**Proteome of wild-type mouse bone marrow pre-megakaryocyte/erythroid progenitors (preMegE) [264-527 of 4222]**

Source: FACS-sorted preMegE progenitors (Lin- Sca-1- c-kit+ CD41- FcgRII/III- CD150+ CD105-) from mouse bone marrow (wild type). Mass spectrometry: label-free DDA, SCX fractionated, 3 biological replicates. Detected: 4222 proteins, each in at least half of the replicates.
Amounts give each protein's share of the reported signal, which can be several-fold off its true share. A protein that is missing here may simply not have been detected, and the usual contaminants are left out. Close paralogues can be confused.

264. Iqgap2 (Ras GTPase-activating-like protein IQGAP2) — 760 ppm
265. Eif3a (Eukaryotic translation initiation factor 3 subunit A) — 760 ppm
266. Rps26 (Small ribosomal subunit protein eS26) — 760 ppm
267. Nap1l1 (Nucleosome assembly protein 1-like 1) — 750 ppm
268. Prdx2 (Peroxiredoxin-2) — 750 ppm
269. Rpl15 (Large ribosomal subunit protein eL15) — 750 ppm
270. Rpn1 (Dolichyl-diphosphooligosaccharide--protein glycosyltransferase subunit 1) — 750 ppm
271. Stam (Signal transducing adapter molecule 1) — 740 ppm
272. Rpl35a (Large ribosomal subunit protein eL33) — 740 ppm
273. Apex1 (DNA repair nuclease/redox regulator APEX1) — 740 ppm
274. Matr3 (Matrin-3) — 730 ppm
275. Pdcd4 (Programmed cell death protein 4) — 730 ppm
276. Top2b (DNA topoisomerase 2-beta) — 720 ppm
277. Rps10 (Small ribosomal subunit protein eS10) — 720 ppm
278. Rps11 (Small ribosomal subunit protein uS17) — 720 ppm
279. Rps23 (Small ribosomal subunit protein uS12) — 710 ppm
280. Erh (Enhancer of rudimentary homolog) — 710 ppm
281. Etfa (Electron transfer flavoprotein subunit alpha, mitochondrial) — 710 ppm
282. Ruvbl2 (RuvB-like 2) — 710 ppm
283. Tuba4a (Tubulin alpha-4A chain) — 710 ppm
284. Pgam1 (Phosphoglycerate mutase 1) — 700 ppm
285. Fus (RNA-binding protein FUS) — 700 ppm
286. Acadl (Long-chain specific acyl-CoA dehydrogenase, mitochondrial) — 700 ppm
287. Srsf3 (Serine/arginine-rich splicing factor 3) — 700 ppm
288. Txn (Thioredoxin) — 700 ppm
289. Rbmxl1 (RNA binding motif protein, X-linked-like-1) — 700 ppm
290. Rpl9 (Large ribosomal subunit protein uL6) — 690 ppm
291. Prmt1 (Protein arginine N-methyltransferase 1) — 690 ppm
292. Khdrbs1 (KH domain-containing, RNA-binding, signal transduction-associated protein 1) — 690 ppm
293. Ppid (Peptidyl-prolyl cis-trans isomerase D) — 690 ppm
294. Serpinb1a (Leukocyte elastase inhibitor A) — 690 ppm
295. Ranbp2 (E3 SUMO-protein ligase RanBP2) — 690 ppm
296. Nono (Non-POU domain-containing octamer-binding protein) — 680 ppm
297. Fbl (rRNA 2'-O-methyltransferase fibrillarin) — 680 ppm
298. Eif4a3 (Eukaryotic initiation factor 4A-III) — 680 ppm
299. Ipo5 (Importin-5) — 670 ppm
300. Rbbp7 (Histone-binding protein RBBP7) — 670 ppm
301. Atp1a1 (Sodium/potassium-transporting ATPase subunit alpha-1) — 670 ppm
302. Snrpd2 (Small nuclear ribonucleoprotein Sm D2) — 670 ppm
303. Elavl1 (ELAV-like protein 1) — 660 ppm
304. Rpl8 (Large ribosomal subunit protein uL2) — 660 ppm
305. Eftud2 (116 kDa U5 small nuclear ribonucleoprotein component) — 660 ppm
306. Smc1a (Structural maintenance of chromosomes protein 1A) — 660 ppm
307. Rpl27a (Large ribosomal subunit protein uL15) — 660 ppm
308. Cbx5 (Chromobox protein homolog 5) — 650 ppm
309. Anp32b (Acidic leucine-rich nuclear phosphoprotein 32 family member B) — 650 ppm
310. Top2a (DNA topoisomerase 2-alpha) — 650 ppm
311. Capza2 (F-actin-capping protein subunit alpha-2) — 650 ppm
312. Supt16h (FACT complex subunit SPT16) — 640 ppm
313. Ccar2 (Cell cycle and apoptosis regulator protein 2) — 640 ppm
314. Sf3b1 (Splicing factor 3B subunit 1) — 640 ppm
315. Nup210 (Nuclear pore membrane glycoprotein 210) — 640 ppm
316. Acin1 (Apoptotic chromatin condensation inducer in the nucleus) — 630 ppm
317. Sf3b3 (Splicing factor 3B subunit 3) — 630 ppm
318. Cand1 (Cullin-associated NEDD8-dissociated protein 1) — 630 ppm
319. Adh5 (Alcohol dehydrogenase class-3) — 630 ppm
320. Vdac1 (Non-selective voltage-gated ion channel VDAC1) — 620 ppm
321. Hcfc1 (Host cell factor 1) — 620 ppm
322. Ilf3 (Interleukin enhancer-binding factor 3) — 620 ppm
323. Mif (Macrophage migration inhibitory factor) — 620 ppm
324. Set (Protein SET) — 620 ppm
325. Psma6 (Proteasome subunit alpha type-6) — 620 ppm
326. Psma5 (Proteasome subunit alpha type-5) — 620 ppm
327. Hk1 (Hexokinase-1) — 610 ppm
328. Srrt (Serrate RNA effector molecule homolog) — 610 ppm
329. Csrp1 (Cysteine and glycine-rich protein 1) — 610 ppm
330. Ppp1cc (Serine/threonine-protein phosphatase PP1-gamma catalytic subunit) — 610 ppm
331. Capza1 (F-actin-capping protein subunit alpha-1) — 610 ppm
332. Rps24 (Small ribosomal subunit protein eS24) — 610 ppm
333. Rrm1 (Ribonucleoside-diphosphate reductase large subunit) — 610 ppm
334. Ddx1 (ATP-dependent RNA helicase DDX1) — 600 ppm
335. Sdha (Succinate dehydrogenase [ubiquinone] flavoprotein subunit, mitochondrial) — 600 ppm
336. Acat1 (Acetyl-CoA acetyltransferase, mitochondrial) — 600 ppm
337. Ftl1 (Ferritin light chain 1) — 600 ppm
338. Rpl21 (Large ribosomal subunit protein eL21) — 600 ppm
339. Anp32e (Acidic leucine-rich nuclear phosphoprotein 32 family member E) — 590 ppm
340. Selenbp1/Selenbp2 (Methanethiol oxidase) — 590 ppm
341. Rars1 (Arginine--tRNA ligase, cytoplasmic) — 580 ppm
342. Eif3b (Eukaryotic translation initiation factor 3 subunit B) — 580 ppm
343. Pdia6 (Protein disulfide-isomerase A6) — 580 ppm
344. Nasp (Nuclear autoantigenic sperm protein) — 580 ppm
345. Sf3a1 (Splicing factor 3A subunit 1) — 580 ppm
346. Dkc1 (H/ACA ribonucleoprotein complex subunit DKC1) — 580 ppm
347. Stat5a (Signal transducer and activator of transcription 5A) — 570 ppm
348. Psma4 (Proteasome subunit alpha type-4) — 570 ppm
349. Dhx15 (ATP-dependent RNA helicase DHX15) — 560 ppm
350. Gsto1 (Glutathione S-transferase omega-1) — 560 ppm
351. Ptbp3 (Polypyrimidine tract-binding protein 3) — 560 ppm
352. Usp5 (Ubiquitin carboxyl-terminal hydrolase 5) — 560 ppm
353. Thrap3 (Thyroid hormone receptor-associated protein 3) — 560 ppm
354. Nap1l4 (Nucleosome assembly protein 1-like 4) — 560 ppm
355. Shmt2 (Serine hydroxymethyltransferase, mitochondrial) — 560 ppm
356. Adk (Adenosine kinase) — 560 ppm
357. Vdac2 (Non-selective voltage-gated ion channel VDAC2) — 560 ppm
358. Taf6 (Transcription initiation factor TFIID subunit 6) — 560 ppm
359. Rtcb (RNA-splicing ligase RtcB homolog) — 560 ppm
360. Arpc1b (Actin-related protein 2/3 complex subunit 1B) — 560 ppm
361. Hsph1 (Heat shock protein 105 kDa) — 550 ppm
362. Gstp1 (Glutathione S-transferase P 1) — 550 ppm
363. Ddx3x/D1Pas1 (ATP-dependent RNA helicase DDX3X) — 550 ppm
364. Fen1 (Flap endonuclease 1) — 550 ppm
365. Ssrp1 (FACT complex subunit SSRP1) — 550 ppm
366. Rpl38 (Large ribosomal subunit protein eL38) — 540 ppm
367. Uqcrc2 (Cytochrome b-c1 complex subunit 2, mitochondrial) — 540 ppm
368. Snrpd3 (Small nuclear ribonucleoprotein Sm D3) — 540 ppm
369. Uba2 (SUMO-activating enzyme subunit 2) — 540 ppm
370. Anxa1 (Annexin A1) — 540 ppm
371. Nsun2 (RNA cytosine C(5)-methyltransferase NSUN2) — 540 ppm
372. Pdlim1 (PDZ and LIM domain protein 1) — 540 ppm
373. Rpl13a (Large ribosomal subunit protein uL13) — 540 ppm
374. Ppa1 (Inorganic pyrophosphatase) — 540 ppm
375. Fth1 (Ferritin heavy chain) — 530 ppm
376. Glud1 (Glutamate dehydrogenase 1, mitochondrial) — 530 ppm
377. G3bp1 (Ras GTPase-activating protein-binding protein 1) — 530 ppm
378. Psma1 (Proteasome subunit alpha type-1) — 530 ppm
379. Lgals9 (Galectin-9) — 530 ppm
380. Hnrnpdl (Heterogeneous nuclear ribonucleoprotein D-like) — 530 ppm
381. Sarnp (SAP domain-containing ribonucleoprotein) — 530 ppm
382. Lbr (Delta(14)-sterol reductase LBR) — 530 ppm
383. Gtf2i (General transcription factor II-I) — 530 ppm
384. Puf60 (Poly(U)-binding-splicing factor PUF60) — 520 ppm
385. Api5 (Apoptosis inhibitor 5) — 510 ppm
386. Rpl19 (Large ribosomal subunit protein eL19) — 510 ppm
387. Cotl1 (Coactosin-like protein) — 510 ppm
388. Ptpn6 (Tyrosine-protein phosphatase non-receptor type 6) — 510 ppm
389. Pak2 (Serine/threonine-protein kinase PAK 2) — 510 ppm
390. Srrm2 (Serine/arginine repetitive matrix protein 2) — 500 ppm
391. Rpl10/Rpl10l (Large ribosomal subunit protein uL16) — 500 ppm
392. Lrpprc (Leucine-rich PPR motif-containing protein, mitochondrial) — 500 ppm
393. Uqcrc1 (Cytochrome b-c1 complex subunit 1, mitochondrial) — 500 ppm
394. Raly (RNA-binding protein Raly) — 500 ppm
395. Eif2s3x/Eif2s3y (Eukaryotic translation initiation factor 2 subunit 3, X-linked) — 500 ppm
396. Smarca5 (SWI/SNF-related matrix-associated actin-dependent regulator of chromatin subfamily A member 5) — 500 ppm
397. Rpl34 (Large ribosomal subunit protein eL34) — 490 ppm
398. Eif3i (Eukaryotic translation initiation factor 3 subunit I) — 490 ppm
399. U2af1 (Splicing factor U2AF 35 kDa subunit) — 490 ppm
400. Sptan1 (Spectrin alpha chain, non-erythrocytic 1) — 490 ppm
401. Ctsd (Cathepsin D) — 490 ppm
402. Snrpd1 (Small nuclear ribonucleoprotein Sm D1) — 490 ppm
403. Rpa1 (Replication protein A 70 kDa DNA-binding subunit) — 490 ppm
404. Prep (Prolyl endopeptidase) — 480 ppm
405. Tpt1 (Translationally-controlled tumor protein) — 480 ppm
406. Psma3 (Proteasome subunit alpha type-3) — 480 ppm
407. Psmc2 (26S proteasome regulatory subunit 7) — 480 ppm
408. Top1 (DNA topoisomerase 1) — 480 ppm
409. Fubp1 (Far upstream element-binding protein 1) — 480 ppm
410. Cbr1 (Carbonyl reductase [NADPH] 1) — 480 ppm
411. H2-K1 (H-2 class I histocompatibility antigen, K-B alpha chain) — 480 ppm
412. Snw1 (SNW domain-containing protein 1) — 480 ppm
413. Phb2 (Prohibitin-2) — 480 ppm
414. Rpl27 (Large ribosomal subunit protein eL27) — 480 ppm
415. Myh4 (Myosin-4) — 470 ppm
416. Srsf7 (Serine/arginine-rich splicing factor 7) — 470 ppm
417. Gnb2 (Guanine nucleotide-binding protein G(I)/G(S)/G(T) subunit beta-2) — 470 ppm
418. Ube2i (SUMO-conjugating enzyme UBC9) — 470 ppm
419. Ddb1 (DNA damage-binding protein 1) — 470 ppm
420. Psip1 (PC4 and SFRS1-interacting protein) — 470 ppm
421. Txnl1 (Thioredoxin-like protein 1) — 470 ppm
422. Pdia4 (Protein disulfide-isomerase A4) — 470 ppm
423. Lig1 (DNA ligase 1) — 470 ppm
424. Dcps (m7GpppX diphosphatase) — 460 ppm
425. Actr2 (Actin-related protein 2) — 460 ppm
426. Smarca4 (SWI/SNF-related matrix-associated actin-dependent regulator of chromatin subfamily A member 4) — 460 ppm
427. Cdc37 (Hsp90 co-chaperone Cdc37) — 460 ppm
428. Mthfd1l (Monofunctional C1-tetrahydrofolate synthase, mitochondrial) — 460 ppm
429. Rhoa/Rhoc (Transforming protein RhoA) — 460 ppm
430. Dek (Protein DEK) — 460 ppm
431. Grb2 (Growth factor receptor-bound protein 2) — 460 ppm
432. Hnrnpul1 (Heterogeneous nuclear ribonucleoprotein U-like protein 1) — 460 ppm
433. Eif3d (Eukaryotic translation initiation factor 3 subunit D) — 460 ppm
434. Rhog (Rho-related GTP-binding protein RhoG) — 450 ppm
435. Arpc3 (Actin-related protein 2/3 complex subunit 3) — 450 ppm
436. Ube2n (Ubiquitin-conjugating enzyme E2 N) — 450 ppm
437. Rbm39 (RNA-binding protein 39) — 450 ppm
438. Tufm (Elongation factor Tu, mitochondrial) — 450 ppm
439. Ndufs1 (NADH-ubiquinone oxidoreductase 75 kDa subunit, mitochondrial) — 450 ppm
440. Ranbp1 (Ran-specific GTPase-activating protein) — 450 ppm
441. Metap2 (Methionine aminopeptidase 2) — 450 ppm
442. Pfas (Phosphoribosylformylglycinamidine synthase) — 450 ppm
443. Hint1 (Adenosine 5'-monophosphoramidase HINT1) — 450 ppm
444. Eif2s2 (Eukaryotic translation initiation factor 2 subunit 2) — 450 ppm
445. Srsf4 (Serine/arginine-rich splicing factor 4) — 450 ppm
446. Atp5f1c (ATP synthase F(1) complex subunit gamma, mitochondrial) — 440 ppm
447. Hprt1 (Hypoxanthine-guanine phosphoribosyltransferase) — 440 ppm
448. Rpl28 (Large ribosomal subunit protein eL28) — 440 ppm
449. Upf1 (Regulator of nonsense transcripts 1) — 430 ppm
450. Ap1b1 (AP-1 complex subunit beta-1) — 430 ppm
451. Septin9 (Septin-9) — 430 ppm
452. Ogdh (2-oxoglutarate dehydrogenase complex component E1) — 430 ppm
453. Pgls (6-phosphogluconolactonase) — 430 ppm
454. Sf1 (Splicing factor 1) — 430 ppm
455. Tcea1 (Transcription elongation factor A protein 1) — 430 ppm
456. Phb1 (Prohibitin 1) — 430 ppm
457. H2-D1/H2-L (H-2 class I histocompatibility antigen, D-B alpha chain) — 430 ppm
458. Tcof1 (Treacle protein) — 420 ppm
459. Smarcc2 (SWI/SNF complex subunit SMARCC2) — 420 ppm
460. Psmc5 (26S proteasome regulatory subunit 8) — 420 ppm
461. Kars1 (Lysine--tRNA ligase) — 420 ppm
462. Esd (S-formylglutathione hydrolase) — 420 ppm
463. St13 (Hsc70-interacting protein) — 420 ppm
464. Glod4 (Glyoxalase domain-containing protein 4) — 420 ppm
465. Nudc (Nuclear migration protein nudC) — 410 ppm
466. Eif3l (Eukaryotic translation initiation factor 3 subunit L) — 410 ppm
467. Sf3a3 (Splicing factor 3A subunit 3) — 410 ppm
468. Ass1 (Argininosuccinate synthase) — 410 ppm
469. Rpl18a (Large ribosomal subunit protein eL20) — 410 ppm
470. Gmfg (Glia maturation factor gamma) — 410 ppm
471. Crip1 (Cysteine-rich protein 1) — 410 ppm
472. Sub1 (Activated RNA polymerase II transcriptional coactivator p15) — 410 ppm
473. Acly (ATP-citrate synthase) — 410 ppm
474. Snu13 (NHP2-like protein 1) — 410 ppm
475. Lrrc59 (Leucine-rich repeat-containing protein 59) — 410 ppm
476. Psmd11 (26S proteasome non-ATPase regulatory subunit 11) — 410 ppm
477. Ddx46 (Probable ATP-dependent RNA helicase DDX46) — 400 ppm
478. Ppib (Peptidyl-prolyl cis-trans isomerase B) — 400 ppm
479. Ak2 (Adenylate kinase 2, mitochondrial) — 400 ppm
480. Hyou1 (Hypoxia up-regulated protein 1) — 400 ppm
481. Sae1 (SUMO-activating enzyme subunit 1) — 400 ppm
482. Ewsr1 (RNA-binding protein EWS) — 400 ppm
483. Eif4h (Eukaryotic translation initiation factor 4H) — 400 ppm
484. Atp5po (ATP synthase peripheral stalk subunit OSCP, mitochondrial) — 400 ppm
485. Rpl36a (Large ribosomal subunit protein eL42) — 400 ppm
486. Fh (Fumarate hydratase, mitochondrial) — 400 ppm
487. Pgd (6-phosphogluconate dehydrogenase, decarboxylating) — 400 ppm
488. Eif3c (Eukaryotic translation initiation factor 3 subunit C) — 400 ppm
489. Bin2 (Bridging integrator 2) — 390 ppm
490. Rab11b/Rab11a (Ras-related protein Rab-11B) — 390 ppm
491. Atp5pd (ATP synthase peripheral stalk subunit d, mitochondrial) — 390 ppm
492. Ces2g (Carboxylic ester hydrolase) — 390 ppm
493. Psmb8 (Proteasome subunit beta type-8) — 390 ppm
494. Sptbn1 (Spectrin beta chain, non-erythrocytic 1) — 390 ppm
495. Rbbp4 (Histone-binding protein RBBP4) — 390 ppm
496. Umps (Uridine 5'-monophosphate synthase) — 380 ppm
497. Cdk6 (Cyclin-dependent kinase 6) — 380 ppm
498. Etfb (Electron transfer flavoprotein subunit beta) — 380 ppm
499. Pck2 (Phosphoenolpyruvate carboxykinase [GTP], mitochondrial) — 380 ppm
500. Nutf2 (Nuclear transport factor 2) — 380 ppm
501. Casp3 (Caspase-3) — 380 ppm
502. Acot7 (Cytosolic acyl coenzyme A thioester hydrolase) — 380 ppm
503. Rap1b (Ras-related protein Rap-1b) — 380 ppm
504. Rprd1b (Regulation of nuclear pre-mRNA domain-containing protein 1B) — 380 ppm
505. Gar1 (H/ACA ribonucleoprotein complex subunit 1) — 380 ppm
506. Suclg2 (Succinate--CoA ligase [GDP-forming] subunit beta, mitochondrial) — 380 ppm
507. Psmc3 (26S proteasome regulatory subunit 6A) — 380 ppm
508. Psmd3 (26S proteasome non-ATPase regulatory subunit 3) — 370 ppm
509. Dstn (Destrin) — 370 ppm
510. Smchd1 (Structural maintenance of chromosomes flexible hinge domain-containing protein 1) — 370 ppm
511. Sdhb (Succinate dehydrogenase [ubiquinone] iron-sulfur subunit, mitochondrial) — 370 ppm
512. Snrpf (Small nuclear ribonucleoprotein F) — 370 ppm
513. C1qbp (Complement component 1 Q subcomponent-binding protein, mitochondrial) — 370 ppm
514. B2m (Beta-2-microglobulin) — 370 ppm
515. Capg (Macrophage-capping protein) — 370 ppm
516. Rsl1d1 (Ribosomal L1 domain-containing protein 1) — 370 ppm
517. Snrpa (U1 small nuclear ribonucleoprotein A) — 370 ppm
518. Psat1 (Phosphoserine aminotransferase) — 370 ppm
519. Cox5b (Cytochrome c oxidase subunit 5B, mitochondrial) — 370 ppm
520. Lars1 (Leucine--tRNA ligase, cytoplasmic) — 370 ppm
521. Prdx3 (Thioredoxin-dependent peroxide reductase, mitochondrial) — 370 ppm
522. Rab7a (Ras-related protein Rab-7a) — 370 ppm
523. Oxct1 (Succinyl-CoA:3-ketoacid coenzyme A transferase 1, mitochondrial) — 360 ppm
524. Cdc5l (Cell division cycle 5-like protein) — 360 ppm
525. Dnaja2 (DnaJ homolog subfamily A member 2) — 360 ppm
526. Immt (MICOS complex subunit Mic60) — 360 ppm
527. Psmd1 (26S proteasome non-ATPase regulatory subunit 1) — 360 ppm